TOM7 – Tom7p, Candida albicans

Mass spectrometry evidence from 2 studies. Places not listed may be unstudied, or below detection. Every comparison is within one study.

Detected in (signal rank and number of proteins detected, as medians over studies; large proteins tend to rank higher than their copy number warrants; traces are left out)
* cultured cells: no. 1300 of 4100 (2 studies, 890 to 1700)

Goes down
* Candida albicans cells; gid4 deletion vs wild type, 15 min copper stress: 2x (n=3)
* Candida albicans cells; 15 min copper stress vs before copper, wild type: 2.6x (n=3)